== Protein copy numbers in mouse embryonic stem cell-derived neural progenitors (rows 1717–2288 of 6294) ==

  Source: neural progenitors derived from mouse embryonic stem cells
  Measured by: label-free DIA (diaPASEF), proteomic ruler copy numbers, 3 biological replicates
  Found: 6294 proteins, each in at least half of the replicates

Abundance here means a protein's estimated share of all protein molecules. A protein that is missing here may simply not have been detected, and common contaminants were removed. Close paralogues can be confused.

1717. Ift22	71 ppm
1718. Coa7	71 ppm
1719. Hspbp1	71 ppm
1720. Tcerg1	71 ppm
1721. Aacs	71 ppm
1722. Ctbp1	71 ppm
1723. Copb2	70 ppm
1724. Eprs1	70 ppm
1725. Lsm14b	70 ppm
1726. Pole4	70 ppm
1727. Samhd1	70 ppm
1728. Rnaseh2a	70 ppm
1729. Arg1	70 ppm
1730. Zcchc10	70 ppm
1731. Ergic1	70 ppm
1732. Dera	70 ppm
1733. Cnpy4	70 ppm
1734. UPF0235 protein C15orf40 homolog (Q9CRC3)	70 ppm
1735. Flna	69 ppm
1736. Pdcl3	69 ppm
1737. C330007P06Rik	69 ppm
1738. Exosc9	69 ppm
1739. Prxl2b	69 ppm
1740. Cnot8	69 ppm
1741. Psmd1	69 ppm
1742. Ndufa9	69 ppm
1743. Hoxb9	69 ppm
1744. Mrpl34	69 ppm
1745. Ociad1	69 ppm
1746. Ptrhd1	69 ppm
1747. Prpsap1	69 ppm
1748. Ubxn7	69 ppm
1749. Tmem43	69 ppm
1750. Emb	69 ppm
1751. Ethe1	69 ppm
1752. Bysl	68 ppm
1753. Chordc1	68 ppm
1754. Mphosph6	68 ppm
1755. Nup58	68 ppm
1756. Grwd1	68 ppm
1757. Gtf2f1	68 ppm
1758. Fth1	68 ppm
1759. Gstm5	68 ppm
1760. Ipo7	68 ppm
1761. Kpna6/Kpna1	68 ppm
1762. Commd10	68 ppm
1763. Hsdl1	68 ppm
1764. Alad	68 ppm
1765. Larp1	67 ppm
1766. Cdk9	67 ppm
1767. Snx2	67 ppm
1768. Gins1	67 ppm
1769. Surf6	67 ppm
1770. Lsm10	67 ppm
1771. Emc2	67 ppm
1772. Aco1	67 ppm
1773. Stk24	67 ppm
1774. Pls3	67 ppm
1775. Sap30bp	67 ppm
1776. Dpp3	67 ppm
1777. Ctsz	67 ppm
1778. Wbp11	67 ppm
1779. Rbm22	67 ppm
1780. Tial1	67 ppm
1781. Brox	67 ppm
1782. Klc1	67 ppm
1783. Gpd2	67 ppm
1784. Paf1	66 ppm
1785. Pdrg1	66 ppm
1786. Marchf5	66 ppm
1787. Ccar2	66 ppm
1788. Paip1	66 ppm
1789. Smim12	66 ppm
1790. Rrm2	66 ppm
1791. Prkaca/Prkacb	66 ppm
1792. Dnmt1	66 ppm
1793. Snx1	66 ppm
1794. Ilkap	66 ppm
1795. Ndufs1	66 ppm
1796. Eed	66 ppm
1797. Faf1	66 ppm
1798. Tbpl1	66 ppm
1799. Nfyc	66 ppm
1800. Psmg4	66 ppm
1801. Nanp	66 ppm
1802. Abcf1	66 ppm
1803. Glyr1	66 ppm
1804. Tamm41	66 ppm
1805. Rbm38	66 ppm
1806. Hdac2	65 ppm
1807. Meis1	65 ppm
1808. Magt1	65 ppm
1809. Aldh5a1	65 ppm
1810. Ppp6c	65 ppm
1811. Commd8	65 ppm
1812. Csde1	65 ppm
1813. Prkra	65 ppm
1814. Utp18	65 ppm
1815. Ppme1	65 ppm
1816. Atp6v1d	65 ppm
1817. Msh6	65 ppm
1818. Gspt1	65 ppm
1819. Capns1	65 ppm
1820. Ddx23	65 ppm
1821. Ctnnbip1	65 ppm
1822. Mtx1	64 ppm
1823. Psmf1	64 ppm
1824. Vps4b	64 ppm
1825. Cdk2ap1	64 ppm
1826. Map1s	64 ppm
1827. Nsmce3	64 ppm
1828. Gspt2/Gspt1	64 ppm
1829. Dpysl3	64 ppm
1830. Iars1	64 ppm
1831. Nacc1	64 ppm
1832. Ezr	64 ppm
1833. Trip13	64 ppm
1834. Fn3krp	64 ppm
1835. Ppt2	64 ppm
1836. Farsa	64 ppm
1837. Lman1	64 ppm
1838. Ube2g2	64 ppm
1839. Gna11	64 ppm
1840. Rpap3	64 ppm
1841. Chp1	64 ppm
1842. Snx6	64 ppm
1843. Lrrc40	64 ppm
1844. Uncharacterized protein C1orf50 homolog (Q5EBG8)	64 ppm
1845. Max	63 ppm
1846. Med28	63 ppm
1847. Prpf40a	63 ppm
1848. Rheb	63 ppm
1849. S100a11	63 ppm
1850. Cbx2	63 ppm
1851. Nup43	63 ppm
1852. Tomm7	63 ppm
1853. Rif1	63 ppm
1854. Dnajb1	63 ppm
1855. Pdcl	63 ppm
1856. Cpsf7	63 ppm
1857. Vps18	63 ppm
1858. Tnpo1	63 ppm
1859. Fip1l1	63 ppm
1860. Lss	63 ppm
1861. Nsun2	63 ppm
1862. Acat1	63 ppm
1863. Cdc16	63 ppm
1864. Sec61a1	63 ppm
1865. Hsd17b4	63 ppm
1866. Fam50a	63 ppm
1867. Nob1	62 ppm
1868. Ftsj3	62 ppm
1869. Tollip	62 ppm
1870. Vrk1	62 ppm
1871. Atad3a	62 ppm
1872. Akr1e2	62 ppm
1873. Ncbp1	62 ppm
1874. Ghitm	62 ppm
1875. Bnip1	62 ppm
1876. Derl1	62 ppm
1877. Atp1b1	62 ppm
1878. Hebp1	62 ppm
1879. Pfkl	62 ppm
1880. Ift122	62 ppm
1881. Eif1ad	62 ppm
1882. Timm17a	62 ppm
1883. Pbk	62 ppm
1884. Map1b	62 ppm
1885. Atp6v1h	62 ppm
1886. Pus1	62 ppm
1887. Adat2	62 ppm
1888. Chd5/Chd4	62 ppm
1889. Colgalt1	62 ppm
1890. Rbm4b	62 ppm
1891. Agk	62 ppm
1892. Nsmce1	61 ppm
1893. Sacm1l	61 ppm
1894. Trappc5	61 ppm
1895. Hmbs	61 ppm
1896. Gclm	61 ppm
1897. Spin1	61 ppm
1898. Gadd45gip1	61 ppm
1899. Tsen34	61 ppm
1900. Pcyox1l	61 ppm
1901. Cpped1	61 ppm
1902. Chmp2b	61 ppm
1903. Erp44	61 ppm
1904. Grsf1	61 ppm
1905. Arl2bp	61 ppm
1906. Rsrc2	61 ppm
1907. Amt	61 ppm
1908. Slc7a1	61 ppm
1909. Lars1	60 ppm
1910. Nrf1	60 ppm
1911. Mrpl15	60 ppm
1912. Vcl	60 ppm
1913. Spats2	60 ppm
1914. Hm13	60 ppm
1915. Usp39	60 ppm
1916. Asph	60 ppm
1917. Bles03	60 ppm
1918. Cript	60 ppm
1919. Psme3ip1	60 ppm
1920. Nosip	60 ppm
1921. Msto1	60 ppm
1922. Cstf2	60 ppm
1923. Edc4	60 ppm
1924. Mrpl46	60 ppm
1925. Scp2	60 ppm
1926. Cryzl1	60 ppm
1927. Mapkapk2	60 ppm
1928. Anapc4	59 ppm
1929. Polr3k	59 ppm
1930. Mlf2	59 ppm
1931. Lyrm4	59 ppm
1932. Pex39	59 ppm
1933. Chaf1b	59 ppm
1934. Yap1	59 ppm
1935. Sdhaf4	59 ppm
1936. Fcf1	59 ppm
1937. Smyd5	59 ppm
1938. Hibadh	59 ppm
1939. Ak3	59 ppm
1940. Ap2b1	59 ppm
1941. Pak1	59 ppm
1942. Gemin6	59 ppm
1943. Mtx2	59 ppm
1944. Smap1	59 ppm
1945. Actn1	58 ppm
1946. Tmed5	58 ppm
1947. UPF0488 protein C8orf33 homolog (Q3U6N9)	58 ppm
1948. Armc1	58 ppm
1949. Vps36	58 ppm
1950. Chmp2a	58 ppm
1951. Copb1	58 ppm
1952. Vps28	58 ppm
1953. Mrpl4	58 ppm
1954. Mrpl17	58 ppm
1955. Map2k4	58 ppm
1956. Pcyox1	58 ppm
1957. Cad	58 ppm
1958. Ccdc134	58 ppm
1959. B2m	58 ppm
1960. Gyg1	58 ppm
1961. Cybc1	58 ppm
1962. Lancl1	58 ppm
1963. Ado	58 ppm
1964. Dcun1d1	58 ppm
1965. Psmc3ip	58 ppm
1966. Ak6	57 ppm
1967. Ublcp1	57 ppm
1968. Nup107	57 ppm
1969. Srrm1	57 ppm
1970. Trappc1	57 ppm
1971. Gdpd1	57 ppm
1972. Otud6b	57 ppm
1973. Ebp	57 ppm
1974. Glipr2	57 ppm
1975. Mrps27	57 ppm
1976. Abhd4	57 ppm
1977. Cnot9	57 ppm
1978. Rcn3	57 ppm
1979. Sumf2	57 ppm
1980. G6pdx	57 ppm
1981. Acy1	57 ppm
1982. Ppp2r5c	57 ppm
1983. Rab4a	57 ppm
1984. Peg12	57 ppm
1985. Ovca2	57 ppm
1986. Eif4g1	57 ppm
1987. Idh3b	57 ppm
1988. Mrps2	57 ppm
1989. Vma22	57 ppm
1990. Myh10	56 ppm
1991. Ap3s1	56 ppm
1992. Map2k1	56 ppm
1993. Wdr74	56 ppm
1994. Ndufa3	56 ppm
1995. Ythdf3	56 ppm
1996. Zfp358	56 ppm
1997. Morf4l1	56 ppm
1998. Hsd17b8	56 ppm
1999. Prrc1	56 ppm
2000. Arl6ip4	56 ppm
2001. Prpf3	56 ppm
2002. Seh1l	56 ppm
2003. Pdxdc1	56 ppm
2004. Tsg101	56 ppm
2005. Kbtbd11	56 ppm
2006. Hells	55 ppm
2007. Pip4p2	55 ppm
2008. Bid	55 ppm
2009. Pmpcb	55 ppm
2010. Degs1	55 ppm
2011. Ndn	55 ppm
2012. Dhrs7b	55 ppm
2013. Heatr3	55 ppm
2014. Taf12	55 ppm
2015. Pcid2	55 ppm
2016. Gid8	55 ppm
2017. Pacs1	55 ppm
2018. Eci1	55 ppm
2019. Orc6	55 ppm
2020. Cwc27	55 ppm
2021. Snrnp200	55 ppm
2022. Mrpl18	55 ppm
2023. Chmp1b2	55 ppm
2024. Pih1d1	55 ppm
2025. Stxbp6	55 ppm
2026. Morf4l2	55 ppm
2027. Ctnnd1	55 ppm
2028. Rpf1	55 ppm
2029. Commd9	55 ppm
2030. Fnta	55 ppm
2031. Nme4	55 ppm
2032. Eci2	55 ppm
2033. Npepps	55 ppm
2034. Dpm1	54 ppm
2035. Fkbp9	54 ppm
2036. Hyi	54 ppm
2037. Imp4	54 ppm
2038. Ncoa5	54 ppm
2039. Dnttip2	54 ppm
2040. Med8	54 ppm
2041. Rfk	54 ppm
2042. Agps	54 ppm
2043. Ssna1	54 ppm
2044. Mrpl35	54 ppm
2045. Pdxp	54 ppm
2046. Mogs	54 ppm
2047. Napg	54 ppm
2048. Anapc16	54 ppm
2049. Ubac2	54 ppm
2050. Dnaja3	54 ppm
2051. Rbm12	54 ppm
2052. Top2b	54 ppm
2053. Acad9	54 ppm
2054. Smc3	54 ppm
2055. Thg1l	54 ppm
2056. Eml1	54 ppm
2057. Lxn	54 ppm
2058. Noc2l	54 ppm
2059. Maz	54 ppm
2060. Exosc7	54 ppm
2061. Szrd1	54 ppm
2062. Prpf38a	54 ppm
2063. Chd3	54 ppm
2064. Rrp1	54 ppm
2065. Ndufaf3	54 ppm
2066. Gatd3	54 ppm
2067. Pef1	54 ppm
2068. Elp2	54 ppm
2069. M6pr	54 ppm
2070. Gins4	54 ppm
2071. Pctp	53 ppm
2072. Cpne3	53 ppm
2073. P4ha1	53 ppm
2074. Kif2c	53 ppm
2075. Jam3	53 ppm
2076. Naa15	53 ppm
2077. Dcun1d5	53 ppm
2078. F11r	53 ppm
2079. Pum3	53 ppm
2080. Ppp2r1b	53 ppm
2081. Pmm2	53 ppm
2082. Chmp1a	53 ppm
2083. Rab21	53 ppm
2084. RO60	53 ppm
2085. Srp72	53 ppm
2086. Tpm2	53 ppm
2087. Mtrex	53 ppm
2088. Asl	53 ppm
2089. Cstf1	53 ppm
2090. Hk2	53 ppm
2091. Lpcat3	53 ppm
2092. Cdc23	53 ppm
2093. Gatd1	53 ppm
2094. Dmap1	53 ppm
2095. Ca14	52 ppm
2096. Mrps22	52 ppm
2097. Rab28	52 ppm
2098. Ppm1b	52 ppm
2099. Snap29	52 ppm
2100. Strbp	52 ppm
2101. Drosha	52 ppm
2102. Nkx6-1	52 ppm
2103. Coq7	52 ppm
2104. Ctdspl2	52 ppm
2105. Ddx42	52 ppm
2106. Dnajc17	52 ppm
2107. Slc7a5	52 ppm
2108. Med21	52 ppm
2109. Rrp9	52 ppm
2110. Lims1	52 ppm
2111. Lig3	52 ppm
2112. Mrps26	52 ppm
2113. Mvk	52 ppm
2114. Med31	52 ppm
2115. Elavl4	52 ppm
2116. Lactb2	52 ppm
2117. Trmt5	52 ppm
2118. Hikeshi	52 ppm
2119. Necap1	52 ppm
2120. Commd4	52 ppm
2121. Synj2bp	52 ppm
2122. Nup88	52 ppm
2123. Eif2b3	52 ppm
2124. Sms	52 ppm
2125. Rad23a	52 ppm
2126. Cxadr	52 ppm
2127. Hemk2	52 ppm
2128. Thumpd3	52 ppm
2129. Homer3	52 ppm
2130. Gnpda1	51 ppm
2131. Hmgcl	51 ppm
2132. Pir	51 ppm
2133. Esf1	51 ppm
2134. Grpel2	51 ppm
2135. Utp15	51 ppm
2136. Akt1s1	51 ppm
2137. Gnaq	51 ppm
2138. Znf428	51 ppm
2139. Stt3a	51 ppm
2140. Zmat2	51 ppm
2141. Gpx8	51 ppm
2142. Mgst1	51 ppm
2143. Ipo4	51 ppm
2144. Lcmt1	51 ppm
2145. Cpsf3	51 ppm
2146. Abat	51 ppm
2147. Ube2z	51 ppm
2148. Pcyt1a	51 ppm
2149. Nudcd3	51 ppm
2150. Stxbp1	51 ppm
2151. Sbds	50 ppm
2152. Gnpnat1	50 ppm
2153. Bod1	50 ppm
2154. Mrps9	50 ppm
2155. Hdhd2	50 ppm
2156. Ahsa2	50 ppm
2157. Psrc1	50 ppm
2158. Pdlim1	50 ppm
2159. Zfand6	50 ppm
2160. Preb	50 ppm
2161. Dusp3	50 ppm
2162. Srsf4	50 ppm
2163. Tmem165	50 ppm
2164. Ube2a	50 ppm
2165. Hspa14	50 ppm
2166. 2410004B18Rik	50 ppm
2167. Gkap1	50 ppm
2168. Pdk3	50 ppm
2169. Ca3	50 ppm
2170. Dnaaf10	50 ppm
2171. RtcA	50 ppm
2172. Cdh2	50 ppm
2173. Utp11	50 ppm
2174. Uba5	50 ppm
2175. Gemin7	50 ppm
2176. Ivns1abp	50 ppm
2177. Med4	50 ppm
2178. Hgs	50 ppm
2179. Ppp1r17	50 ppm
2180. Upp1	50 ppm
2181. Pak1ip1	50 ppm
2182. Tcof1	50 ppm
2183. Hexim1	50 ppm
2184. Baz1b	50 ppm
2185. Iscu	50 ppm
2186. Aen	49 ppm
2187. Elp1	49 ppm
2188. Fdx2	49 ppm
2189. Tsr1	49 ppm
2190. Ogfr	49 ppm
2191. Slc31a1	49 ppm
2192. Spout1	49 ppm
2193. Scfd1	49 ppm
2194. Uba3	49 ppm
2195. Eno3	49 ppm
2196. Spryd7	49 ppm
2197. Fsaf1	49 ppm
2198. Iws1	49 ppm
2199. Rrp1b	49 ppm
2200. Meaf6	49 ppm
2201. Cnpy3	49 ppm
2202. Naa20	49 ppm
2203. Ehd3/Ehd1	49 ppm
2204. Cand2	49 ppm
2205. Mfap1a/Mfap1b	49 ppm
2206. Knop1	49 ppm
2207. Thoc6	49 ppm
2208. Hsd17b7	49 ppm
2209. Med18	49 ppm
2210. Sec24c	49 ppm
2211. Pnn	49 ppm
2212. Bag6	49 ppm
2213. Ppt1	49 ppm
2214. Wdr36	49 ppm
2215. Pimreg	48 ppm
2216. Thyn1	48 ppm
2217. Ptpn1	48 ppm
2218. Rab8a	48 ppm
2219. Stx8	48 ppm
2220. Med27	48 ppm
2221. Gmppb	48 ppm
2222. Npl	48 ppm
2223. Sdf2	48 ppm
2224. Ddah1	48 ppm
2225. Rab5b	48 ppm
2226. Dlg3	48 ppm
2227. Ttll12	48 ppm
2228. Apeh	48 ppm
2229. Rbpj	48 ppm
2230. Clint1	48 ppm
2231. Ss18	48 ppm
2232. Emc7	48 ppm
2233. Zpr1	48 ppm
2234. Taf9	48 ppm
2235. Hddc3	48 ppm
2236. Ttc5	48 ppm
2237. Rexo4	48 ppm
2238. Uqcc1	47 ppm
2239. Hmox1	47 ppm
2240. Asf1a	47 ppm
2241. Mrpl16	47 ppm
2242. Mios	47 ppm
2243. Tk1	47 ppm
2244. Pold2	47 ppm
2245. Pcbp3	47 ppm
2246. Lancl2	47 ppm
2247. Rbm15	47 ppm
2248. Ash2l	47 ppm
2249. Smc2	47 ppm
2250. Mphosph10	47 ppm
2251. Tma16	47 ppm
2252. Sltm	47 ppm
2253. Ctnnb1	47 ppm
2254. Echdc1	47 ppm
2255. Mrps18c	47 ppm
2256. Pkig	47 ppm
2257. Nudt9	47 ppm
2258. Zc4h2	47 ppm
2259. Glg1	46 ppm
2260. Slc27a4	46 ppm
2261. Pdhx	46 ppm
2262. Jmjd6	46 ppm
2263. Mocs3	46 ppm
2264. Tmed1	46 ppm
2265. Ncam1	46 ppm
2266. Exosc3	46 ppm
2267. Rad21	46 ppm
2268. Fntb	46 ppm
2269. Cdkn2aip	46 ppm
2270. Uhrf1	46 ppm
2271. Tarbp2	46 ppm
2272. Dbt	46 ppm
2273. Mrps35	46 ppm
2274. Polr3f	46 ppm
2275. Efhd2	46 ppm
2276. Vti1b	46 ppm
2277. Isg20l2	46 ppm
2278. Ahcyl1	46 ppm
2279. Dctn5	46 ppm
2280. Hoxb6	46 ppm
2281. Prim2	46 ppm
2282. Copg1	46 ppm
2283. Crnkl1	46 ppm
2284. Tmem70	46 ppm
2285. Dctn4	46 ppm
2286. Fto	46 ppm
2287. Slc25a13	46 ppm
2288. Iah1	46 ppm